**Hexb – Beta-hexosaminidase subunit beta in Rattus norvegicus**

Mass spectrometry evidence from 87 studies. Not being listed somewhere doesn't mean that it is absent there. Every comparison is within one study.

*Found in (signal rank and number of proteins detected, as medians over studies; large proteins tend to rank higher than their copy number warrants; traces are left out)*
bone marrow mesenchymal stromal cells	no. 250 of 7300 (1 study)
Sertoli cells	no. 220 of 4400 (1 study)
cerebrospinal fluid	no. 100 of 730 (2 studies, 51 to 160)
urine	no. 190 of 1900 (1 study)
submandibular gland	no. 470 of 4700 (1 study)
saliva	no. 140 of 360 (1 study)
kidney tubules	no. 640 of 5900 (1 study)
atrial cardiomyocytes	no. 610 of 4400 (1 study)
colon	no. 390 of 1800 (1 study)
intestinal fluid	no. 200 of 480 (1 study)
kidney	no. 630 of 4000 (6 studies, 220 to 890)
INS-1E cells	no. 790 of 6300 (2 studies, 560 to 1000)
bronchoalveolar lavage fluid	no. 410 of 1100 (1 study)
glomerulus	no. 1100 of 6200 (1 study)
cardiomyocyte-neuron co-culture	no. 680 of 2500 (1 study)
cardiomyocytes	no. 830 of 3500 (4 studies, 790 to 940)
NR8383 cells	no. 1100 of 6000 (1 study)
INS-1 832/13 cells	no. 840 of 3200 (1 study)
INS-1 cells	no. 1100 of 5000 (1 study)
RCS cells	no. 940 of 3400 (1 study)
spinal cord	no. 1200 of 5500 (4 studies, 590 to 2000)
R28 cells	no. 1100 of 4200 (1 study)
cardiac fibroblasts	no. 920 of 2800 (1 study)
thymus	no. 1100 of 3800 (1 study)
visual cortex	no. 780 of 1900 (1 study)
C6 cells	no. 660 of 1300 (1 study)
skin	no. 540 of 780 (1 study)
NR8383 macrophages	no. 740 of 1300 (1 study)
cultured neuronal cells	no. 1700 of 6300 (1 study)
PC12 cells	no. 1300 of 3700 (2 studies, 700 to 1900)
liver	no. 1200 of 3400 (11 studies, middle half 1100 to 1500)
astrocytes	no. 1300 of 3700 (1 study)
frontal cortex	no. 1700 of 5800 (2 studies, 1400 to 2000)
spleen	no. 1200 of 2600 (1 study)
lung	no. 1800 of 5100 (3 studies, 1200 to 1800)
prostate	no. 1600 of 3900 (1 study)
skeletal muscle	no. 1100 of 1700 (1 study)
testis	no. 1500 of 2900 (3 studies, 1400 to 2100)
lateral septum	no. 1700 of 3800 (1 study)
cortical neurons	no. 2000 of 4700 (1 study)
oligodendrocyte precursor cells	no. 1700 of 3400 (1 study)
nucleus accumbens	no. 2200 of 5900 (2 studies, 2000 to 2400)
neurointermediate lobe of pituitary	no. 2600 of 7400 (2 studies, 1800 to 3400)
hippocampus	no. 2200 of 4800 (7 studies, 1600 to 2600)
cerebral cortex	no. 2100 of 3900 (1 study)
brain	no. 1900 of 3200 (7 studies, 1100 to 2100)
primitive heart tube	no. 2800 of 7100 (1 study)
heart primordium	no. 2900 of 7200 (1 study)
heart	no. 2600 of 5500 (4 studies, 2300 to 2800)
trigeminal ganglion	no. 2500 of 4800 (1 study)
heart left ventricle	no. 2300 of 3900 (1 study)
medial amygdala	no. 2600 of 4500 (1 study)
cerebellar white matter	no. 2800 of 4900 (1 study)
spermatids	no. 2600 of 4200 (1 study)
cerebellum molecular layer	no. 2900 of 5100 (1 study)
spermatocytes	no. 2700 of 4300 (1 study)
right ventricle	no. 3000 of 5300 (1 study)
left ventricle	no. 3100 of 5400 (1 study)
medial prefrontal cortex	no. 3000 of 4500 (1 study)
left atrium	no. 3400 of 5600 (1 study)
right atrium	no. 3400 of 5700 (1 study)

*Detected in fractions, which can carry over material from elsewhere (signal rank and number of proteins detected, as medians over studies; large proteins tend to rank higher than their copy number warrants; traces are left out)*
INS-1E cells, membranes	no. 470 of 9300 (1 study)
outer renal cortex, depleted of abundant proteins	no. 340 of 1500 (1 study)
brain, synaptic vesicles	no. 530 of 3200 (1 study)
PC12 cells, culture medium	no. 420 of 1900 (1 study)
juxtamedullary renal cortex, depleted of abundant proteins	no. 370 of 1500 (1 study)
frontal cortex, synaptosomes	no. 1100 of 6700 (1 study)
INS-1E cells, nucleus	no. 2100 of 9300 (1 study)

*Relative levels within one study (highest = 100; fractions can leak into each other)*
kidney 100, brain 33, liver 32, lung 19, down to heart 15
kidney 100, lung 24, testis 22
tumor cell spheroids 100, microvascular fragment spheroids 54, angiotumoroids 41
fractions of INS-1E cells: membranes 100, whole 45, nucleus 19, cytoplasm 4

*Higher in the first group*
right brain hemisphere of postnatal day 7 Wistar rat pups | hypoxia-ischemia with placebo vs sham surgery | 2-fold (n=12)
right cerebral cortex of adult rats | MCAO with 7 days reperfusion vs sham | 1.9-fold (n=4)
right cerebral cortex of adult rats | MCAO with 14 days reperfusion vs sham | 1.5-fold (n=4)
hippocampus of young (1.5-month-old) male rats | NHE6 knockout vs wild type | 1.4-fold (n=7)
hippocampus of 8.5-month-old male rats | NHE6 knockout vs wild type | 1.6-fold (n=7)
rat PC12 cells (total cell lysate) | ATG5 knockout vs wild type | quantified only in ATG5 KO (n=3)
primary cells from DMBA-induced mammary tumours of female Wistar rats, expanded in culture | 3D spheroid culture vs 2D monolayer culture | 2.1-fold (n=5)

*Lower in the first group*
angiotumoroids of primary rat breast tumor cells co-cultured with adipose-derived microvascular fragments in low-attachment culture vs spheroids of primary rat breast tumor cells grown in low-attachment culture | angiotumoroid (tumor cells plus microvascular fragments) vs tumor cell spheroid | 2.3-fold (n=4)
colonic epithelial cells isolated from male Wistar Munich rats | bile acid diet (1% w/w, 10 days) vs control diet | 1.6-fold (n=5)

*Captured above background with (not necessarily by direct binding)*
streptavidin pull-downs of pacSph-labelled sphingolipid-protein complexes from Sgpl1-knockout rat Ins1E cells | UV crosslinking vs no UV, after pacSph labelling | 7-fold (n=4, technical repeats)

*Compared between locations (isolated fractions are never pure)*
Rattus norvegicus brain | synaptic vesicle fraction vs synaptosome fraction | 3.8-fold higher (n=3)
Rattus norvegicus | C6 glioma cells vs astrocytes | quantified only in C6 glioma (n=11)
Rattus norvegicus INS-1E cells | cytoplasm vs total lysate | 15-fold lower (n=3)
Rattus norvegicus INS-1E cells | membrane fraction vs total lysate | 1.8-fold higher (n=3)
Rattus norvegicus INS-1E cells | nucleus vs total lysate | 2.3-fold lower (n=3)
Rattus norvegicus | kidney vs lung | 5.7-fold higher (n=8, technical repeats)
Rattus norvegicus | tubules vs glomeruli, after ex vivo perifusion | 2.8-fold higher (n=3)
Rattus norvegicus | lung vs kidney | 4.3-fold lower (n=4)
Rattus norvegicus | testis vs kidney | 4.2-fold lower (n=4)